**LOC100791365 (ABC transporter domain-containing protein), Glycine max**

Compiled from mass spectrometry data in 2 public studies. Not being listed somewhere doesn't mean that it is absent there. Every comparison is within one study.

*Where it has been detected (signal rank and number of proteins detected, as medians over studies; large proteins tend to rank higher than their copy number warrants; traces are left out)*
- leaf [rank 3400 of 7200 (1 study)]
- root [rank 3600 of 5500 (1 study)]

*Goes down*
- roots including hypocotyl of 4-day-old soybean seedlings, cultivar Enrei; flooding (2 days) vs non-flooded, in wild type: 17× (n=3)
- roots including hypocotyl of 4-day-old soybean seedlings, flooding-tolerant mutant line; flooding (2 days) vs non-flooded, in mutant line: 7.7× (n=3)